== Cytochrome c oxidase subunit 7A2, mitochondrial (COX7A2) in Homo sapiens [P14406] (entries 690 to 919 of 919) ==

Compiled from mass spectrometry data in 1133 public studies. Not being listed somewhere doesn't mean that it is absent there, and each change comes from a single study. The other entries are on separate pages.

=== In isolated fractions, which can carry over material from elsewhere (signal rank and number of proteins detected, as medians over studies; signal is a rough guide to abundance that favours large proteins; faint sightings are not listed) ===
- engineered vascular tissue, soluble extract [no. 620 of 8100 (1 study)]
- lung fibroblasts, extracellular matrix [no. 220 of 850 (1 study)]
- BEAS-2B cells, cytoplasm [no. 490 of 3800 (1 study)]
- AMO-1 cells, cell surface [no. 480 of 3300 (2 studies, 270 to 700)]
- U2OS cells, chromatin [no. 530 of 3600 (2 studies, 260 to 800)]
- MCF7 cells, membrane and organelle fraction [no. 410 of 1800 (1 study)]
- HCT116 cells, membranes [no. 550 of 3100 (2 studies, 320 to 790)]
- K562 cells, lysosomes [no. 630 of 3700 (1 study)]
- liver, low-speed pellet [no. 620 of 3600 (1 study)]
- liver, microsomes [no. 660 of 3800 (1 study)]
- BLaER1 cells, chromatin [no. 740 of 4800 (1 study)]
- engineered vascular tissue, ECM-enriched extract (guanidine) [no. 1000 of 7800 (1 study)]
- LAPC-4 cells, extracellular vesicles [no. 880 of 5600 (1 study)]
- angular gyrus, Sarkosyl-soluble fraction [no. 750 of 4000 (1 study)]
- brain microvascular endothelial cells, extracellular vesicles [no. 670 of 2900 (1 study)]
- blood plasma, extracellular vesicles [no. 640 of 2700 (2 studies, 610 to 680)]
- MOLM-13 cells, mitochondria [no. 580 of 2100 (1 study)]
- foreskin fibroblasts, cytoplasm [no. 970 of 5900 (1 study)]
- 16HBE14o- cells, microvesicles (Homo sapiens with Mycobacteroides abscessus) [no. 960 of 4500 (1 study)]
- KBM-7 cells, chromatin [no. 870 of 3200 (1 study)]
- HCT116 cells, nucleus [no. 950 of 3500 (1 study)]
- vascular smooth muscle cells, extracellular vesicles [no. 1000 of 3900 (1 study)]
- hippocampus, RIPA buffer extract [no. 1100 of 4200 (1 study)]
- cerebral cortex, microvessels [no. 1400 of 6100 (1 study)]
- HEK293 cells, soluble fraction [no. 1200 of 4300 (1 study)]
- MDA-MB-231 cells, nucleus [no. 1400 of 4600 (1 study)]
- glioblastoma cells, mitochondria-associated membranes [no. 1900 of 7500 (1 study)]
- A549 cells, late endosomes (Homo sapiens with Influenza A virus) [no. 1900 of 7200 (1 study)]
- A549 cells, early endosomes (Homo sapiens with Influenza A virus) [no. 2100 of 7400 (1 study)]

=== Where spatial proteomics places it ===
- mitochondrion [NCI-H1568 cells, NCI-H1975 cells, NCI-H2009 cells, NCI-H727 cells, Flp-In 293 cells, MRC-5 cells, fibroblasts, HFFF2 cells, HEK293 cells, iNeurons, iPSC-CMs, A549 cells]

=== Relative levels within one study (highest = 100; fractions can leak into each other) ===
- HCC1419 cells 100, T47D cells 82, MCF7 cells 66, CAL-51 cells 63, down to MDA-MB-157 cells 43
- hepatocytes 100, Kupffer cells 30, liver sinusoidal endothelial cells 11, hepatic stellate cells 10
- MOLM-13 cells 100, SD-1 cells 92, EOL-1 cells 78, HL-60 cells 76, down to UT-7 cells 20
- CCRF-HSB-2 cells 100, COG-LL-402h cells 99, Kasumi-10 cells 91, MOLT-13 cells 84, down to NALL-1 cells 34
- KYSE-270 cells 100, SU.86.86 cells 56, TT cells 30, COR-L24 cells 25
- fractions of trophectoderm stem cells: whole 100, nanovesicles 90, extracellular vesicles 23
- HepG2 cells 100, PLC/PRF/5 cells 88, SNU-387 cells 63, SNU-182 cells 61, down to HLF cells 30
- MCF7 cells 100, BLM cells 61, NCI-H2030 cells 58, SK-MEL-2 cells 46, down to K562 cells 12
- PANC-1 cells 100, AsPC-1 cells 78, HPAC cells 70, SW1990 cells 61, down to Panc 10.05 cells 6
- HepG2 cells 100, PLC/PRF/5 cells 88, SNU-387 cells 62, SNU-182 cells 61, down to HLF cells 30
- astrocytes 100, GIN28 cells 69, GIN8 cells 51, GIN31 cells 41
- JHOC-5 cells 100, KURAMOCHI cells 97, A2780 cells 95, OVSAHO cells 87, down to CaOV3 cells 48
- bone marrow reticulocytes 100
- gastric tumor tissue 100, gastric tumor tissue immune cells 82, gastric tumor stroma 47
- fractions of MDA-MB-231 cells: motile vesicles 100, blebbisomes 86, large extracellular vesicles 26, small extracellular vesicles 1

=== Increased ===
- human 1BR3-hTERT immortalized fibroblasts; 6 Gy irradiation (48 h) vs untreated, in PBRM1 knockout cells: 1.8-fold (n=2)
- human 22Rv1 prostate cancer cells; PeS-9 (4 µM, 4 h) vs DMSO vehicle: 1.6-fold (n=3)
- human 22Rv1 prostate cancer cells; PeS-9 (4 µM, 48 h) vs DMSO vehicle: 1.6-fold (n=3)
- human A375 melanoma cells; tunicamycin vs untreated, in parental cells: quantified only in parental tunicamycin (n=3, technical repeats)
- primary human brain astrocytes cultured from healthy cortical tissue; SARS-CoV-2 infection vs mock: 1.5-fold (n=3)
- human bone marrow-derived mesenchymal stromal cells expanded in culture; adipogenic differentiation (14 days) vs undifferentiated: 2.4-fold (n=5)
- normal human dermal fibroblasts cultured in vitro; conversion into adipocyte-like cells vs non-converted fibroblasts: 1.7-fold (n=6)
- adipocytes differentiated in culture from stromal vascular fraction cells of human subcutaneous adipose tissue; rosiglitazone vs solvent control: 3.4-fold (n=7)
- embryoid bodies differentiated from human hi12 iPSCs vs human hi12 induced pluripotent stem cells; embryoid bodies vs iPSCs: 2.2-fold (n=3)
- embryoid bodies differentiated from human H9 embryonic stem cells vs human H9 embryonic stem cells; embryoid body differentiation vs undifferentiated stem cells: 1.4-fold (n=3)
- human foreskin fibroblasts (HFF); 10 uM niclosamide vs DMSO: 2.3-fold (n=3, technical repeats)
- patient-derived GNS166 glioma stem cells cultured as adherent neural stem cell cultures; 5 µM FRB44 vs untreated: 1.6-fold (n=4)
- human GSC456 glioblastoma stem cells; YRDC knockdown vs control knockdown, both in high threonine medium: 1.9-fold (n=4)
- human HaCaT keratinocyte cell line; conditioned medium from UVA-irradiated NHEK vs from non-irradiated NHEK: 1.9-fold (n=7)
- human HAP1 TAP2 knockout cells; IFNγ vs untreated, in TAP2 knockout cells: 1.8-fold (n=3)
- human HCT116 colorectal cancer cells; BRG1 knockout after 8 months vs early time point: 1.3-fold (n=2)
- human HEK293 cells; AOX expression in COX6B1 knockout vs COX6B1 knockout: 2.6-fold (n=3)
- human HEK293T cells; CerS6-Flag transfection vs empty vector: 1.8-fold (n=4)
- human HEK293T cells; MG132 vs DMSO in cysteine-free medium: 3-fold (n=4)
- human HEK293T cells; MLN4924 vs DMSO in cysteine-free medium: 1.6-fold (n=4)
- human Hep3B hepatoma cells with endogenous PNPLA3 (HiBiT-tagged); PNPLA3-I148M vs wild-type PNPLA3: 1.4-fold (n=8)
- human Hep3B hepatoma cells with endogenous PNPLA3 (HiBiT-tagged); PNPLA3-I148M vs wild-type PNPLA3, both treated with oleic acid for 16 h: 1.4-fold (n=8)
- differentiated human HepaRG hepatocyte-like cells; middle-dose deoxynivalenol vs DMSO vehicle: 1.5-fold (n=4)
- differentiated human HepaRG hepatocyte-like cells; high-dose deoxynivalenol vs DMSO vehicle: 1.7-fold (n=4)
- human HMC3 microglial cells; narciclasine (24 h) vs DMSO: 1.9-fold (n=3)
- human HMC3 microglial cells; Torin2 (24 h) vs DMSO: 2.4-fold (n=3)
- human Huh7 cells; 10 µM DUBTAC A1 (48 h) vs DMSO: 1.6-fold (n=3)
- NP-40-insoluble fraction of human IMR90 lung fibroblasts; replicative senescent vs proliferative: 2.2-fold (n=4)
- H9 human embryonic stem cells differentiating into induced neurons by NGN2 induction; day 2 vs day 0 of neuronal differentiation: 1.4-fold (n=2)
- H9 human embryonic stem cells differentiating into induced neurons by NGN2 induction; day 4 vs day 0 of neuronal differentiation: 1.7-fold (n=2)
- H9 human embryonic stem cells differentiating into induced neurons by NGN2 induction; day 6 vs day 0 of neuronal differentiation: 2.1-fold (n=2)
- H9 human embryonic stem cells differentiating into induced neurons by NGN2 induction; day 8 vs day 0 of neuronal differentiation: 2.5-fold (n=2); this study has 2 more such comparisons
- human iPSC-derived NGN2-induced glial-free excitatory neurons (igNeurons) differentiated from iPSCs; day 40 neurons vs undifferentiated iPSCs: 2.5-fold (n=3)
- human iPSC-derived cells carrying doxycycline-inducible NGN2, cultured feeder-free; day 7 of neuronal induction vs undifferentiated iPSCs: 6.8-fold (n=3)
- human iPSC-derived cells carrying doxycycline-inducible NGN2, cultured feeder-free; day 14 of neuronal induction vs undifferentiated iPSCs: 7.3-fold (n=3)
- human iPSC-derived cardiomyocytes; day 60 vs day 5 of maturation, cTnC D65A mutant: 5.6-fold (n=3)
- human NGN3-inducible iPSC-derived neurons (NGN3m line) differentiated in culture; day 5 vs day 3 of doxycycline-induced NGN3 differentiation: 2.1-fold (n=3)
- human Ff-I01 iPSCs differentiated into hepatocyte-like cells in 2D culture; day 13 of differentiation vs day 0 iPSCs: 1.3-fold (n=3)
- human Ff-I01 iPSCs differentiated into hepatocyte-like cells in 2D culture; day 17 of differentiation vs day 0 iPSCs: 2.8-fold (n=2)
- human Ff-I01 iPSCs differentiated into hepatocyte-like cells in 2D culture; day 21 of differentiation vs day 0 iPSCs: 2-fold (n=3)
- human jejunal enteroids derived from adult stem cells; basal-out suspension culture vs Matrigel culture, both in differentiation medium for 6 days: 2.3-fold (n=4)
- human jejunal enteroids derived from adult stem cells; apical-out suspension culture vs Matrigel culture, both in differentiation medium for 6 days: 2.8-fold (n=4)
- human Jurkat T cells; activation for 18 h vs unstimulated: 1.5-fold (n=3)
- human K562 leukemia cells; CDS2 knockout vs control sgRNA: 1.9-fold (n=4)
- iPSC-derived kidney organoids at day 20 of differentiation; hypoxia (1% O2, 48 h) vs normoxia at day 20: quantified only in d20 hypoxia (n=4)
- immortalized human KM155C25 skeletal muscle satellite cells; differentiation day 1 (24 h) vs proliferating myoblasts (day -1): 1.3-fold (n=3)
- human MCF7 breast cancer cells; STARD7 shRNA knockdown vs control shRNA: 1.5-fold (n=3)
- human MDA-MB-231 breast cancer cells; palbociclib (7 days) vs DMSO, in serum-containing medium: 1.8-fold (n=2)
- human MDA-MB-231 breast cancer cells; palbociclib (7 days) vs DMSO, serum-free medium for the last 24 h: 1.9-fold (n=3)
- WHO grade I meningioma tumour tissue from patients; formalin-fixed paraffin-embedded vs fresh frozen preservation: 4.1-fold (n=8)
- human MIA PaCa-2 pancreatic cancer cells; JPH203 vs untreated: 1.3-fold (n=3)
- mitochondria isolated from COX4I1-knockout human MOLM-13 leukemia cells; wild-type COX4I1 cDNA vs empty vector: 2.7-fold (n=3)
- human PANC-1 pancreatic cancer cells; RMC-7977 (168 h) vs DMSO: 1.5-fold (n=3)
- human PaTu-8902 pancreatic cancer cells; 500 nM brequinar (7 days) vs DMSO: 1.3-fold (n=3)
- human PaTu-8902 pancreatic cancer cells; 5 uM brequinar (7 days) vs DMSO: 1.5-fold (n=3)
- human PaTu-8988T pancreatic cancer cells; 5 uM brequinar (24 h) vs DMSO: 1.6-fold (n=3)
- human SH-SY5Y neuroblastoma cells; retinoic acid (7 days) vs vehicle: quantified only in RA 7 d (n=3)
- human SH-SY5Y neuroblastoma cells; heterozygous USP7 knockout vs wild type, differentiated: 1.6-fold (n=3)
- human SH-SY5Y neuroblastoma cells; retinoic acid in 10% FBS for 6 days vs undifferentiated: 2.1-fold (n=3)
- human SH-SY5Y neuroblastoma cells; retinoic acid then retinoic acid plus TPA in 10% FBS for 6 days vs undifferentiated: 1.7-fold (n=3)
- human SH-SY5Y neuroblastoma cells; retinoic acid in 3% FBS for 6 days vs undifferentiated: 1.6-fold (n=3)
- human SH-SY5Y neuroblastoma cells; retinoic acid then retinoic acid plus TPA in 3% FBS for 6 days vs undifferentiated: 1.7-fold (n=3)
- vastus lateralis skeletal muscle of adult men; long-term endurance training vs untrained, in men: 1.4-fold (n=9)
- vastus lateralis skeletal muscle of adult women; long-term endurance training vs untrained, in women: 1.6-fold (n=8)
- human SW620 colorectal cancer cells; oxaliplatin vs untreated, both with OGT knockdown: 1.6-fold (n=3)
- PMA-differentiated human THP-1 macrophages; MVA infection (12 h) vs mock-infected (12 h): 1.4-fold (n=2)
- PMA-differentiated human THP-1 macrophages vs human THP-1 cells; PMA-differentiated M0 macrophages vs undifferentiated THP-1 monocytes: 1.8-fold (n=3)
- human U937 promonocytic cells; DON plus prostratin vs untreated: 1.3-fold (n=3)
- tissue-engineered human veins; reconditioning with whole blood vs decellularized: 2.7-fold (n=15)

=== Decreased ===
- human 22Rv1 prostate cancer cells vs human RWPE-1 benign prostate epithelial cells; 22Rv1 prostate cancer cells vs benign RWPE-1 cells, both in MEM: 2.7-fold (n=3)
- human acute myeloid leukaemia cells; TGS1 knockdown vs control shRNA: 1.9-fold (n=3)
- differentiated polarized monolayers of human ARPE-19 cells; LPS (24 h) vs untreated: 1.4-fold (n=3)
- ascending colon biopsies from pediatric patients; Crohn's disease affected area vs control: 1.8-fold (n=32)
- ascending colon biopsies from pediatric patients; ulcerative colitis affected area vs control: 1.8-fold (n=30)
- primary B cells isolated from human peripheral blood and cultured; EBV infection (2 days) vs uninfected: 1.7-fold (n=3)
- primary B cells isolated from human peripheral blood and cultured; EBV infection (4 days) vs uninfected: 2.1-fold (n=3)
- primary B cells isolated from human peripheral blood and cultured; EBV infection (7 days) vs uninfected: 2.1-fold (n=3)
- primary B cells isolated from human peripheral blood and cultured; EBV infection (14 days) vs uninfected: 1.9-fold (n=3)
- cultured human cancer cells; IMT1 (48 h) vs untreated: 2.3-fold (n=5)
- cultured human cancer cells; IMT1 (96 h) vs untreated: 3.3-fold (n=5)
- human cerebral organoids derived from stem cells; day 25 vs day 0 of differentiation: 1.6-fold (n=4)
- human cerebral organoids derived from stem cells; day 43 vs day 0 of differentiation: 2-fold (n=4)
- human cerebral organoids derived from stem cells; day 70 vs day 0 of differentiation: 2.4-fold (n=4)
- human cerebral organoids derived from stem cells; day 120 vs day 0 of differentiation: 2.5-fold (n=4)
- extracellular vesicles isolated from the interstitium of human colon tissue; colon tumour vs non-tumour mucosa: 2.8-fold (n=10)
- colon tissue from colorectal cancer patients; colorectal cancer tumor vs adjacent normal tissue: 1.6-fold (n=45)
- human CRL-1620 brain cancer cells; Plasmax vs DMEM culture medium: 2.1-fold (n=3)
- laser-microdissected epithelial cells from human fallopian tube lesions and high-grade serous carcinoma; invasive carcinoma vs FOXJ1-negative epithelium: 1.8-fold (n=6)
- cultured human granulosa cells from patients undergoing reproductive procedures; 30 µM cannabidiol for 24 h vs ethanol solvent control: 1.7-fold (n=5)
- left ventricular heart tissue of humans; Barth syndrome vs non-failing donors: 1.5-fold (n=13)
- human HEK293 cells; MRPS27 knockout vs wild type: quantified only in wild-type (n=4)
- human HEK293 cells; MRPS31 knockout vs wild type: quantified only in wild-type (n=4)
- mitochondria isolated from human HEK293 cells; GTPBP8 knockout vs wild type: 6.1-fold (n=3)
- human HEK293 cells; MFN2 knockout vs wild type: 1.8-fold (n=5)
- human HEK293 cells; COX6B1 knockout vs wild type: 12-fold (n=3)
- human HEK293 cells; ATP5F1B knockout vs wild type: 6.4-fold (n=3)
- human HEK293 cells; SDHA knockout vs control: 4-fold (n=3)
- human HEK293T cells; 10-fold excess cysteine vs complete medium (24 h): 2.1-fold (n=4)
- human HepG2 cells; PRMT6 knockout vs none, both in JMJD5 knockout cells: 1.7-fold (n=3)
- human HFE145 gastric epithelial cells; IQGAP1 knockout vs parental: quantified only in HFE145 parental (n=4)
- human HT-1080 fibrosarcoma cells; elesclomol with CuCl2 vs vehicle (DMSO): 1.3-fold (n=3)
- human imBMEP-A immortalized bone marrow erythroid progenitor cells; day 7 vs day 0 of differentiation: 1.8-fold (n=8)
- proliferative early-passage human IMR90 lung fibroblasts; serum starvation (0.01% FBS, 1 day) vs complete medium: 2.4-fold (n=3)
- human induced pluripotent stem cells 201B7 vs human dermal fibroblasts HDF1388 in culture; iPSC 201B7 vs parental dermal fibroblasts: 1.8-fold (n=3)
- human NGN3-inducible iPSC-derived neurons (NGN3m line) differentiated in culture; day 1 vs day 0 of doxycycline-induced NGN3 differentiation: 1.7-fold (n=3)
- human NGN3-inducible iPSC-derived neurons (NGN3m line) differentiated in culture; day 3 vs day 0 of doxycycline-induced NGN3 differentiation: 2-fold (n=3)
- human JeKo-1 mantle cell lymphoma cells with CRISPR activation; RNF19B activation vs non-targeting control, both after CTL019 CAR-T cells: 1.6-fold (n=3)
- lysosomes isolated by Lyso-IP from human K562 CRISPRi cells (total lysosomal extract); MYLIP knockdown vs non-targeting control: 1.4-fold (n=3)
- human K562 cells stably transduced with a lentiviral vector; LIN28A overexpression vs empty vector: 1.5-fold (n=3)
- adjacent non-tumour kidney tissue from patients with chromophobe renal cell carcinoma; chromophobe renal cell carcinoma tumour vs adjacent healthy kidney tissue: 2.2-fold (n=10)
- kidney organoids differentiated from human induced pluripotent stem cells; day 34 vs day 22 of differentiation: 1.8-fold (n=3)
- liver tissue from patients with hepatocellular carcinoma; hepatocellular carcinoma tumor vs adjacent non-tumor tissue: 2-fold (n=124)
- formalin-fixed paraffin-embedded liver tissue from patients with hepatocellular carcinoma; lymphocyte-rich hepatocellular carcinoma vs adjacent normal tissue: 1.7-fold (n=13)
- human LNCaP prostate cancer cells vs human RWPE-1 benign prostate epithelial cells; LNCaP prostate cancer cells vs benign RWPE-1 cells, both in MEM: 1.5-fold (n=3)
- human LNCaP cells grown in charcoal-stripped serum medium; 10 nM R1881 vs ethanol vehicle: 1.5-fold (n=3)
- membrane proteins from human lung adenocarcinoma cell lines; CL1-5 cell line vs CL1-0 cell line: quantified only in CL1-0 (n=3)
- human MDA-MB-231 triple-negative breast cancer cells; TR-57 (150 nM, 48 h) vs DMSO vehicle: 2.7-fold (n=11)
- human MDA-MB-231 breast cancer cells vs human MCF-10A breast epithelial cells; MDA-MB-231 triple-negative breast cancer cells vs non-tumorigenic MCF-10A cells: 1.7-fold (n=9)
- human MHH-ES-1 Ewing sarcoma cells with doxycycline-inducible EWSR1-FLI1 shRNA; doxycycline-induced EWSR1-FLI1 knockdown vs untreated: 1.8-fold (n=3)
- mitochondria isolated from human MOLM-13 Cas9-expressing leukemia cells; COX4I1 sgRNA vs control sgRNA: 2.8-fold (n=3)
- human iPSC-derived patterned motor neurons; differentiation time point 10 vs time point 1: 2.8-fold (n=2)
- human OCI-AML3 acute myeloid leukemia cells with doxycycline-induced sgRNA expression; ALAS1 sgRNA vs scrambled sgRNA, 6 days after doxycycline: 1.7-fold (n=4)
- formalin-fixed paraffin-embedded pancreas tissue from people; pancreatoblastoma vs normal: 4.4-fold (n=9)
- formalin-fixed paraffin-embedded pancreas tissue from people; pancreatic ductal adenocarcinoma vs normal: 2.2-fold (n=9)
- human pancreatic ductal adenocarcinoma cells; JWJ-01-306 (5 days) vs DMSO: 1.6-fold (n=3)
- human pancreatic ductal adenocarcinoma cells; sotorasib plus JWJ-01-306 vs sotorasib alone (5 days): 1.7-fold (n=3)
- human PC3 prostate cancer cells vs human RWPE-1 benign prostate epithelial cells; PC3 prostate cancer cells vs benign RWPE-1 cells, both in MEM: 2.5-fold (n=3)
- human RD-ES Ewing sarcoma cells with doxycycline-inducible EWSR1-FLI1 shRNA; doxycycline-induced EWSR1-FLI1 knockdown vs untreated: 1.8-fold (n=3)
- human ReNcell neural stem cells differentiated into neurons; day 18 vs day 0 of neuronal induction, 3D culture: 1.6-fold (n=2)
- human induced pluripotent stem cell-derived retinal pigment epithelium monolayers; 12 h after enzymatic dissociation vs undissociated monolayer: 1.4-fold (n=3)
- human induced pluripotent stem cell-derived retinal pigment epithelium monolayers; 48 h after enzymatic dissociation vs undissociated monolayer: 1.5-fold (n=3)
- human SH-SY5Y neuroblastoma cells; differentiation for 10 days vs undifferentiated, wild type: 2-fold (n=3)
- human SUM159 breast cancer cells; MZ1-resistant vs parental: 1.7-fold (n=4)
- in vitro stimulated primary human T cells; chronic vs acute stimulation at day 8: 1.7-fold (n=3)
- human THP-1 macrophages; OPE mixture 1:20,000 vs vehicle: 1.7-fold (n=3)
- human U251 glioblastoma cells under continuous temozolomide treatment; temozolomide for 6 days vs untreated: 2.3-fold (n=5)
- human U251 glioblastoma cells under continuous temozolomide treatment; temozolomide for 10 days vs untreated: 1.7-fold (n=5)
- human U251 glioblastoma cells under continuous temozolomide treatment; temozolomide for 21 days vs untreated: 1.9-fold (n=5)
- human WERI-RB1 retinoblastoma cells; etoposide-resistant WERI-ETOR vs parental WERI-RB1: 1.6-fold (n=5)

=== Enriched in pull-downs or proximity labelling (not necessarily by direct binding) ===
- anti-FLAG pull-downs from human 293 cells transfected with FLAG-AK2 vs anti-FLAG pull-downs from human 293 cells transfected with empty vector; FLAG-AK2 pull-down vs empty vector pull-down, both SDA crosslinked in cells: 12-fold (n=3)
- neutravidin pull-downs of clicked probe-labeled proteins from human epithelial cancer cells; x-alk-IAA probe with UV vs without UV: quantified only in x-alk-IAA UV (n=4)
- streptavidin pull-downs of BioID-labelled proteins from human Flp-In T-REx 293 cells; UXT BioID vs EGFP BioID, starvation: 2.5-fold (n=3)
- anti-FLAG pull-downs from human HEK293 cells; FLAG-SFXN4 pull-down vs control pull-down: 72-fold (n=3)
- anti-FLAG pull-downs from human HEK293 cells; COX4-FLAG pull-down vs untagged control: quantified only in COX4-FLAG WT (n=3)
- GFP-Trap pull-downs from human HEK293 cells overexpressing EGFP-tagged constructs; EGFP-MAST1 truncation mast27 pull-down vs EGFP alone: quantified only in MAST1 trunc 27 (n=3)
- GFP-Trap pull-downs from human HEK293 cells overexpressing EGFP-tagged constructs; EGFP-MAST1 truncation mast116 pull-down vs EGFP alone: quantified only in MAST1 trunc 116 (n=3)
- GFP-Trap pull-downs from human HEK293 cells overexpressing EGFP-tagged constructs; EGFP-MAST1 truncation mast168 pull-down vs EGFP alone: quantified only in MAST1 trunc 168 (n=3)
- anti-FLAG pull-downs from human HEK293T cells transfected with N-terminal Strep-Flag-tagged constructs; CEP70 CC1-2 fragment pull-down vs RAF1 control pull-down: quantified only in CEP70 CC1-2 (n=6)
- APEX proximity-labelling pull-downs from human HEK293T cells; APEX-p62 pull-down vs APEX alone: 2-fold (n=5)
- anti-FLAG pull-downs from human HEK293T cells expressing dCas9 and a CXCR4-targeting gRNA; MCP-VIRF2-ICP4-11-MLLx3 pull-down vs unfused MCP pull-down: quantified only in VIRF2-ICP4-MLLx3 (n=4)
- human L3.6sl pancreatic cancer cells; 3D spheroids (tumor-initiating cell enriched) vs 2D culture: 1.4-fold (n=2)
- streptavidin pull-downs of biotinylated proteins from human MRC-5/hTERT lung fibroblasts expressing TurboID fusions; STAT1-TurboID vs TurboID-GFP, both with IFN-α2 for 20 min: quantified only in STAT1 20 min (n=3)
- streptavidin pull-downs from human cells with doxycycline-induced NRAS Q61R expression after 14 days of senescence induction; 673A-Ald probe pull-down vs DMSO no-probe control: quantified only in 673A-Ald probe (n=4)
- streptavidin-enriched proteins from human SJSA-1 cells photo-crosslinked with clickable probes; probe 1 vs Navtemadlin alone without probe: 2.1-fold (n=4)
- biotin-azide Neutravidin pull-downs of photo-crosslinked probe-labelled proteins from human SJSA-1 cells; OB-b3 probe (1 µM) vs null probe (20 µM): 7.8-fold (n=4)
- biotin-azide Neutravidin pull-downs of photo-crosslinked probe-labelled proteins from human SJSA-1 cells; OP-1 probe (10 µM) vs null probe (20 µM): 2.6-fold (n=4)
- biotin-azide Neutravidin pull-downs of photo-crosslinked probe-labelled proteins from human SJSA-1 cells; PP-2 probe (5 µM) vs null probe (20 µM): 11-fold (n=4)
- biotin-neutravidin enrichments of photo-crosslinked, clicked proteins from human SJSA-1 osteosarcoma cells; probe PP-2 vs parent compound without probe: quantified only in probe (n=4)

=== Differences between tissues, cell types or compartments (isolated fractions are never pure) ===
- Homo sapiens; primary adipocytes vs stromal vascular fraction: 1.5-fold higher (n=7)
- Homo sapiens; blood outgrowth endothelial cells vs umbilical vein endothelial cells, both untreated: 1.7-fold lower (n=3)
- extracellular vesicles isolated by density gradient from postmortem brain tissue of individuals with Alzheimer's disease; density fraction 4 (endo-lysosomal-enriched EVs) vs fraction 1 (plasma membrane-enriched EVs): 2.1-fold higher (n=8)
- extracellular vesicles isolated by density gradient from postmortem brain tissue of individuals with Alzheimer's disease; density fraction 7 (mitochondria-enriched EVs) vs fraction 4 (endo-lysosomal-enriched EVs): 12-fold higher (n=8)
- extracellular vesicles isolated by density gradient from postmortem brain tissue of individuals with Alzheimer's disease; density fraction 8 vs fraction 1: 93-fold higher (n=5)
- archival FFPE triple-negative breast cancer tissue, laser-microdissected cellular neighborhoods; immune-enriched vs tumor-enriched cellular neighborhood: 1.6-fold higher (n=4)
- Homo sapiens CD4+ T cells; membrane/organelle fraction vs cytosol, resting cells: 6.1-fold higher (n=3)
- Homo sapiens cultured cells; nucleus vs cytoplasm in mock-infected cells: 3.8-fold higher (n=4)
- laser-capture microdissected formalin-fixed lung tissue from humans; fibroblastic foci vs IPF alveoli: 1.9-fold lower (n=12)
- Homo sapiens; fibroblasts vs iPSCs: 2.5-fold higher (n=3)
- Homo sapiens foreskin fibroblasts; nuclear vs cytoplasmic fraction, mock-infected: 2-fold lower (n=3)
- Homo sapiens; tumor cell regions vs cancer-associated fibroblast regions: 1.9-fold higher (n=3)
- Homo sapiens; HCT116 vs HCT15 cells, both with BSA vehicle: 1.7-fold higher (n=6)
- Homo sapiens HEK293F cells; nuclear fraction vs cytoplasmic fraction: 6.4-fold higher (n=4)
- human HEK293T cells expressing cleavable epitope-tagged REEP5; microsomes vs cell lysate: 1.8-fold lower (n=3)
- Homo sapiens; hepatic stellate cells vs hepatocytes: 9.3-fold lower (n=3)
- Homo sapiens; HepG2 cells vs PH5CH hepatocytes: 1.6-fold higher (n=3)
- Homo sapiens; HLE cells vs PH5CH hepatocytes: 1.9-fold lower (n=3)
- Homo sapiens; HT-29 cells vs iPSCs: 2-fold higher (n=3)
- Homo sapiens; KURAMOCHI vs NIHOVCAR3 cells: 1.8-fold higher (n=6)
- Homo sapiens; KURAMOCHI vs CAOV3 cells: 2-fold higher (n=6)
- Homo sapiens; liver sinusoidal endothelial cells vs hepatocytes: 8.2-fold lower (n=3)
- extracellular vesicles from human MDA-MB-231 breast cancer cells; MoVes vs small EVs: 99-fold higher (n=3)
- Homo sapiens; stroma vs tumor epithelium: 3.6-fold lower (n=15)
- Homo sapiens; subacromial bursa vs supraspinatus tendon: 2.3-fold higher (n=7)
- Homo sapiens trophectoderm stem cells; extracellular vesicles vs whole cell lysate: 3.5-fold lower (n=6)
- Homo sapiens; type 2 vs type 1 fibres, before training: 2.7-fold lower (n=5)